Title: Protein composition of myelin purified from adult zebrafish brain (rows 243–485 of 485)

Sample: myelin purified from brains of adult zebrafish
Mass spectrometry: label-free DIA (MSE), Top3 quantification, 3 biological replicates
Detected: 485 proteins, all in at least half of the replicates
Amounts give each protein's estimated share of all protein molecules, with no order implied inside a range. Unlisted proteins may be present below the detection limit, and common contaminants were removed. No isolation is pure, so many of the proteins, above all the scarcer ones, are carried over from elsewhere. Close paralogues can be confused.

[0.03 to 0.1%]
gene,protein_id,protein_name
acat1,Q6AZA0,"Acetyl-CoA acetyltransferase, mitochondrial"
atp6v1h,B0R0V8,V-type proton ATPase subunit H
ddt,F1QJV7,D-dopachrome tautomerase
gdi2,Q6TNT9,Rab GDP dissociation inhibitor
lgi3,Q2HPG0,LRRCT domain-containing protein
opcml,F1R350,Opioid-binding protein/cell adhesion molecule-like
pgam1b,B8A4H6,Phosphoglycerate mutase
sod2,Q6P980,Superoxide dismutase
tfa,A0A2R8RRA6,Serotransferrin
vtg1,Q1LWN2,Vitellogenin domain-containing protein
ywhabb,Q7T356,14-3-3 protein beta/alpha-B

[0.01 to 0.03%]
gene,protein_id,name
aclya,F1QZ09,ATP-citrate synthase
actr1,Q7ZUZ2,Actin-related protein 1_ centractin
aldh2.1,A2BGR9,Aldedh domain-containing protein
aldoca,Q4KMC8,Fructose-bisphosphate aldolase C-A
anxa13l,A8E7L0,Annexin
ap2m1a,Q6NWK2,AP-2 complex subunit mu-A
atp2b3b,A0A286Y8X6,Calcium-transporting ATPase
atp6v0a1b,F1QE30,V-type proton ATPase subunit a
atp6v0d1,Q6PGV1,V-type proton ATPase subunit d 1
atp6v1ab,E7FCD8,ATPase H+-transporting V1 subunit Ab
calb2a,Q6PC44,Calbindin 2_ like
camk2a,E7F2G0,Protein kinase domain-containing protein
camk2b1,A2BGW3,Protein kinase domain-containing protein
camk2d2,Q6DGS3,Calcium/calmodulin-dependent protein kinase type II delta 2 chain
camk2g1,Q4V9P8,Protein kinase domain-containing protein
capns1b,A0A2R8PV64,Calpain_ small subunit 1 b
cdc42l,Q7ZUQ1,Cdc42l protein
ckma,A2BHA3,Creatine kinase_ muscle a
ckmb,Q7T306,Ckmb protein
cntn1b,Q5TYT0,Contactin 1b
cp,Q6P3G1,Ceruloplasmin
crmp1,F1QR62,Amidohydro-rel domain-containing protein
crp1,A3KPG7,Pentaxin
cryabb,A0A0R4IG31,SHSP domain-containing protein
cyb5r1,F1QJ75,NADH-cytochrome b5 reductase
cyt1l,Q1LXJ7,IF rod domain-containing protein
desma,F1R8W3,IF rod domain-containing protein
dhrs12,B0UYL5,Dehydrogenase/reductase (SDR family) member 12
dnajc5aa,Q6DGJ0,J domain-containing protein
dnm1b,E7FC95,Dynamin 1b
dnm2a,A0A0R4IIR1,Dynamin 2a
dynll1,Q6PBH4,Dynein light chain
eno1b,Q6PC89,Enolase 1b_ (alpha)
eno3,Q6TH14,Enolase 1_ (Alpha)
ENSDARG00000014169,E7FF92,C2 domain-containing protein
epb41l3a,Q68EI5,FERM domain-containing protein
etfa,Q7ZUS9,ETF domain-containing protein
fscn1a,F1QET7,Fascin
fscn1b,A0A0A0MPL5,Fascin
glsa,Q1LWI2,ANK_REP_REGION domain-containing protein
glud1b,Q6P3L9,ELFV_dehydrog domain-containing protein
gna11a,A0A2R8RHQ9,Guanine nucleotide-binding protein (G protein)_ alpha 11a (Gq class)
gna11b,Q5RKP9,Guanine nucleotide-binding protein (G protein)_ alpha 11b (Gq class)
gnai1,Q7T3D3,Guanine nucleotide-binding protein (G protein)_ alpha-inhibiting activity polypeptide 1
gnai2b,X1WDQ5,Guanine nucleotide-binding protein (G protein)_ alpha-inhibiting activity polypeptide 2b
gnas,F1QJX7,GNAS complex locus
gnaz,A0A0G2LAU9,G protein subunit alpha z
gng3,Q90Z40,Guanine nucleotide-binding protein subunit gamma
gng4,A0A2R8Q334,Guanine nucleotide-binding protein subunit gamma
gng7,Q6DGZ5,Guanine nucleotide-binding protein subunit gamma
h3f3a,Q6PI20,Histone H3.3
hdac11,F1QED3,Hist_deacetyl domain-containing protein
hsd17b10,Q5XJS8,Hsd17b10 protein
hsp90ab1,O57521,Heat shock protein HSP 90-beta
idh3a,Q6NV33,Isocitrate dehydrogenase
idh3g,F1QZA4,Isocitrate dehydrogenase
ighv1-4,A0A0R4IW73,Immunoglobulin heavy variable 1-4
immt,Q6PFS4,MICOS complex subunit MIC60
kcna1a,E7FFE9,BTB domain-containing protein
krt92,F1Q7G3,IF rod domain-containing protein
krt93,Q1RLR3,IF rod domain-containing protein
krtt1c19e,Q1LXJ9,IF rod domain-containing protein
ldhbb,Q6DGK2,L-lactate dehydrogenase B-B chain
LOC101882255,E7FGR0,Uncharacterized protein DDB_G0271670
lrrc57,Q6DHL5,Leucine-rich repeat-containing protein 57
map1aa,A0A140LGY7,Microtubule-associated protein 1Aa
marcksl1b,Q6NWH2,MARCKS-related protein 1-B
me3,A4QPA0,Malic enzyme
mpc1,F1Q6Z3,Mitochondrial pyruvate carrier
myo1d,E7F9L8,Unconventional myosin-Id
napbb,F1Q9P4,N-ethylmaleimide-sensitive factor attachment protein_ beta b
ncam1a,A0A0R4IAW3,Neural cell adhesion molecule 1a
ndrg2,Q5PR98,Protein NDRG2
ndrg3b,F1Q947,Ndrg family member 3b
ndufa9a,F6NP87,NmrA domain-containing protein
ndufb10,F1QJ56,NADH:ubiquinone oxidoreductase subunit B10
ndufb9,Q567Y4,NADH dehydrogenase (Ubiquinone) 1 beta subcomplex_ 9
ndufs2,F1Q4N4,Complex1_49kDa domain-containing protein
ndufs3,F1R4C8,Complex1_30kDa domain-containing protein
ndufs8a,Q6P0T0,NADH dehydrogenase (Ubiquinone) Fe-S protein 8_ (NADH-coenzyme Q reductase)
ndufv1,Q6AZA2,NADH dehydrogenase [ubiquinone] flavoprotein 1_ mitochondrial
nipsnap2,Q9PU58,Protein NipSnap homolog 2
nme2b.2,Q7SXL4,Nucleoside diphosphate kinase
oxct1a,A0A0R4IJ61,Succinyl-CoA:3-ketoacid-coenzyme A transferase
padi2,F1QTZ4,Peptidyl arginine deiminase_ type II
pcxa,A0A0R4IFJ4,Pyruvate carboxylase
pfklb,A0A0R4ID68,ATP-dependent 6-phosphofructokinase
plp1a,Q8UUT6,DMalpha1
ppp1cb,F1QI59,Serine/threonine-protein phosphatase
ppp2cab,F1Q6Z7,Serine/threonine-protein phosphatase
prdx2,Q6DGJ6,Thioredoxin domain-containing protein
prph,Q502Q7,IF rod domain-containing protein
rab10,Q6DGV5,RAB10_ member RAS oncogene family
rab1ba,Q7ZUV5,ZRAB1B_ member RAS oncogene family a
rab2a,Q803J3,RAB2A_ member RAS oncogene family
rab3ab,Q5RGB5,RAB3A_ member RAS oncogene family_ b
rab43,Q0P3V5,RAB43_ member RAS oncogene family
rap1gds1,F1RAN8,Rap1 GTPase-GDP dissociation stimulator 1
rhoaa,Q6NUX8,Rho-related GTP-binding protein RhoA-A
rhoca,Q7T399,Ras homolog family member Ca
sars1,Q6DRC0,"Serine--tRNA ligase, cytoplasmic"
sdhb,A5PL98,"Succinate dehydrogenase [ubiquinone] iron-sulfur subunit, mitochondrial"
sept15,A0JMF4,Septin-type G domain-containing protein
sept5a,F1QPB5,Septin-type G domain-containing protein
sept7b,F1QMC3,Septin-type G domain-containing protein
sh3gl2a,Q803T6,SH3 domain-containing GRB2-like 2a_ endophilin A1
si:ch1073-153i20.5,A0A140LGS2,Histone H2A
si:ch211-251b21.1,B8JLR6,Glutamate receptor
si:ch73-61d6.3,E7F2I5,Occludin
si:dkey-183j2.10,A0A2R8QFE5,Uncharacterized protein
si:dkey-222f2.1,F1RDG4,IF rod domain-containing protein
si:dkey-23a13.21,A0A140LG23,Histone H3
si:dkey-27m7.4,F1Q5R6,IF rod domain-containing protein
slc12a2,A0A0G2KTI4,Solute carrier family 12 member 2
slc25a22a,E7FE91,Solute carrier family 25 member 22a
slc44a2,A0A2R8Q8U7,Choline transporter-like protein 2
slc4a4a,A0A2R8PYB9,Anion exchange protein
snap25a,Q5TZ66,Synaptosomal-associated protein 25-A
sptbn2,F1QXB0,Spectrin beta chain
sucla2,Q6PBI0,Succinate--CoA ligase
suclg1,B8JI00,Succinate--CoA ligase
syn2b,A0A0R4IJU5,Synapsin IIb
syt1a,Q5TZ27,Synaptotagmin Ia
syt2a,F1R5C0,Synaptotagmin IIa
tagln3a,A2BEV4,Calponin-homology (CH) domain-containing protein
tuba4l,A0A2R8RVU0,Tubulin alpha chain
tufm,Q5BJ17,Elongation factor Tu
uchl1,Q6YI49,Ubiquitin carboxyl-terminal hydrolase
uqcrb,Q4VBV1,Cytochrome b-c1 complex subunit 7
uqcrfs1,A7MCR1,Cytochrome b-c1 complex subunit Rieske_ mitochondrial
vamp1,Q6PBJ3,V-SNARE coiled-coil homology domain-containing protein
vcp,Q7ZU99,Transitional endoplasmic reticulum ATPase
vtg2,Q1MTC4,Vitellogenin 2
ywhae2,Q5CZQ1,14_3_3 domain-containing protein
ywhag2,E7F354,14_3_3 domain-containing protein
ywhaqa,Q7ZUM0,14_3_3 domain-containing protein
ywhaz,B8JLJ3,14_3_3 domain-containing protein
ZFIN:ZDB-GENE-050327-15,Q58EB0,ZnF_CDGSH domain-containing protein

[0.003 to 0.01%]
gene_name,accession,protein_name
acaa2,B0S5C5,Acetyl-CoA acyltransferase 2
add1,A1A5X4,Aldolase_II domain-containing protein
aldh2.2,F1QZU7,Aldedh domain-containing protein
aldh9a1a,Q7ZVB2,4-trimethylaminobutyraldehyde dehydrogenase A
aldh9a1a.2,B0S7W5,Aldedh domain-containing protein
aldoab,Q6P043,Fructose-bisphosphate aldolase
anxa2a,A0A2R8QQY8,Annexin
arf6b,Q6P2U5,ADP-ribosylation factor 6a
atp1a1a.3,B8JKT0,Sodium/potassium-transporting ATPase subunit alpha
atp1a1a.4,B8JKS7,Sodium/potassium-transporting ATPase subunit alpha
atp1a1a.5,B3DFZ2,Sodium/potassium-transporting ATPase subunit alpha
atp1a2a,B0S5Q5,Sodium/potassium-transporting ATPase subunit alpha
atp2b1a,F6PDY7,Calcium-transporting ATPase
atp2b3a,B0S5H3,Calcium-transporting ATPase
atp6v1ba,Q6PC68,Vacuolar proton pump subunit B
camk2g2,A0A0R4IQT3,Protein kinase domain-containing protein
cltcl1,E7FBE5,Clathrin heavy chain
desmb,A0A2R8PYZ9,IF rod domain-containing protein
dnm1l,Q7SXN5,Dynamin-1-like protein
ehd3,Q5TYP7,EH-domain-containing 3
eif5a,Q6NX89,Eukaryotic translation initiation factor 5A-1
ENSDARG00000102797,A0A0G2KER3,Uncharacterized protein
gja1,O57474,Gap junction alpha-1 protein
gnai3,A9JTC8,Gnai3 protein
gnaia,Q7ZW82,Guanine nucleotide-binding protein (G protein)_ alpha-inhibiting activity polypeptide a
gnat1,Q90WX6,Guanine nucleotide-binding protein (G protein)_ alpha transducing activity polypeptide 1
hibadhb,F1QE62,3-hydroxyisobutyrate dehydrogenase
hpcal4,A3KPW8,Hippocalcin-like 4
hsp90aa1.2,Q5RG12,HATPase_c domain-containing protein
hspa5,Q6P3L3,Heat shock protein 5
kcnab2b,E9QGU5,Aldo_ket_red domain-containing protein
kras,A0A2R8Q8S1,V-Ki-ras2 Kirsten rat sarcoma viral oncogene homolog
mapre3a,Q4V903,Microtubule-associated protein_ RP/EB family_ member 3a
mapre3b,Q6GMJ3,Microtubule-associated protein_ RP/EB family_ member 3b
me2,A5PN55,Malic enzyme
ncam1b,E9QJ12,Neural cell adhesion molecule 1b
ndufa12,Q498W6,NADH dehydrogenase [ubiquinone] 1 alpha subcomplex subunit 12
ndufa5,Q5BJA2,NADH:ubiquinone oxidoreductase subunit A5
ndufa8,Q6PC22,NADH dehydrogenase [ubiquinone] 1 alpha subcomplex subunit 8
ngs,B3DI58,IF rod domain-containing protein
pfkpb,A0A2R8QDW4,ATP-dependent 6-phosphofructokinase
pgam1a,Q7SZR4,Phosphoglycerate mutase
pgm1,F1QF00,Phosphoglucomutase 1
phb2a,Q6PC13,Prohibitin
pkmb,A0A0R4IHV1,Pyruvate kinase
ppifb,F1QLH1,Peptidyl-prolyl cis-trans isomerase
ppp1cc,A0A0R4IZT6,Serine/threonine-protein phosphatase
ppp3ca,F1QD93,Serine/threonine-protein phosphatase
ppp3ccb,A0A0R4IF09,Serine/threonine-protein phosphatase
psmb6,F1RCM3,Proteasome subunit beta
pygma,Q503C7,Alpha-1_4 glucan phosphorylase
rab14,Q7ZVX4,RAB14_ member RAS oncogene family
rab1aa,B8JLC8,RAB1A_ member RAS oncogene family a
rab3aa,Q6DHJ2,RAB3A_ member RAS oncogene family
rab3db,Q6DI07,RAB3D_ member RAS oncogene family_ b
rab44,E9QDA3,RAB44_ member RAS oncogene family
rab5ab,Q7ZUG4,RAB5A_ member RAS oncogene family like
rab5c,Q7ZVP2,RAB5C_ member RAS oncogene family
si:ch211-243g18.2,F6P9S6,IF rod domain-containing protein
slc25a4,Q6NX10,Solute carrier family 25 (Mitochondrial carrier adenine nucleotide translocator)_ member 4
stoml2,A0A0R4IYU4,PHB domain-containing protein
tpi1a,Q1MTI4,Triosephosphate isomerase A
tubb1,E7FC32,Tubulin beta chain
viml,F1QT60,IF rod domain-containing protein
vtg4,A0A2R8QN47,Vitellogenin domain-containing protein
vtg5,A0A2R8Q5K5,Vitellogenin domain-containing protein
ZFIN:ZDB-GENE-080204-113,A0A0R4IIU9,IF rod domain-containing protein

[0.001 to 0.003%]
gene_name,accession,name
acta1a,F1QUN8,Actin alpha 1_ skeletal muscle a
atp1a1a.2,B8JKS9,Sodium/potassium-transporting ATPase subunit alpha
ckba,Q08BV6,Creatine kinase_ brain a
DKEY-238C7.11,Q6P5M5,Novel protein similar to vertebrate ADP-ribosylation factor 4 (ARF4) (Zgc:77650)
dnm2b,A0A0G2KXI9,Dynamin 2b
gna12a,Q5YKG4,G-protein alpha 12
gna13a,Q5YKG3,G-protein alpha 13a
gstp2,Q50LC6,Glutathione S-transferase pi 2
hbbe1.3,O93548,GLOBIN domain-containing protein
hsp90a.1,Q90474,Heat shock protein HSP 90-alpha 1
krt18,Q7ZTS4,"Keratin, type I cytoskeletal 18"
ogdhb,E7EZ05,Transket_pyr domain-containing protein
pnp6,Q1LWJ1,Purine nucleoside phosphorylase
pygb,A4IG19,Alpha-1_4 glucan phosphorylase
pygl,E7F2Z5,Alpha-1_4 glucan phosphorylase
rab12,Q502Q0,RAB12_ member RAS oncogene family
rab39bb,A1A5H9,RAB39B_ member RAS oncogene family
rab41,A0A2R8QLH1,RAB41_ member RAS oncogene family
rab6a,A0A0R4IH39,RAB6A_ member RAS oncogene family
si:dkey-251i10.1,A2CEZ0,Si:dkey-251i10.1
vtg6,A0A2R8QBG3,Vitellogenin domain-containing protein
ZFIN:ZDB-GENE-041114-122,A8WHV0,

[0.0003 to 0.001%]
gene,protein_id,name
ckmt2a,A0A0R4IFJ7,Creatine kinase_ mitochondrial 2a (sarcomeric)
gnat2,Q90WX5,Cone transducin alpha subunit
hbbe2,Q7T1B0,GLOBIN domain-containing protein
sptbn4b,A0A2R8Q1V1,Spectrin_ beta_ non-erythrocytic 4b
stxbp1b,A2BGE0,Syntaxin-binding protein 1